Title: SRSF3 Serine and arginine rich splicing factor 3, Equus caballus

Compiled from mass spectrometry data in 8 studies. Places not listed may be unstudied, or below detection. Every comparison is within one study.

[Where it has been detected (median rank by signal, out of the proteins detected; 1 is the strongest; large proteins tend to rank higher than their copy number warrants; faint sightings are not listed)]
  endometrium	#87 of 2000 (1 study)
  superficial digital flexor tendon	#280 of 4600 (1 study)
  articular cartilage	#280 of 3000 (1 study)
  common digital extensor tendon	#350 of 3800 (1 study)
  deep digital flexor tendon	#400 of 3900 (1 study)
  myofibroblasts	#500 of 3200 (1 study)
  right atrium	#1000 of 3900 (2 studies, 750 to 1300)
  left atrium	#1000 of 3800 (2 studies, 780 to 1300)
  yolk sac fluid	#430 of 660 (1 study)
  left ventricle	#1000 of 3600 (2 studies, 850 to 1200)
  dental pulp	#530 of 880 (1 study)
  right ventricle	#1300 of 4600 (1 study)